# ZMO1891 – Threonine synthase, Zymomonas mobilis

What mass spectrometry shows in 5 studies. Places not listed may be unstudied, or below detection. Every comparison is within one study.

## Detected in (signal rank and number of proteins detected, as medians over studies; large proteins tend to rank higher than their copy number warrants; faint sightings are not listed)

• cultured cells; #71 of 1500 (5 studies, 51 to 91)

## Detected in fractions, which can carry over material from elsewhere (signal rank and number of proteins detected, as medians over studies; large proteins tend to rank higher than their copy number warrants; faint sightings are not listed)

• cultured cells, culture medium; #93 of 1200 (1 study)

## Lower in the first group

• extracellular fraction (culture supernatant) of Zymomonas mobilis ZM4 expressing Caulobacter crescentus glycosyl hydrolase GH3; cellobiose-adapted growth vs glucose growth: 1.9× (n=3)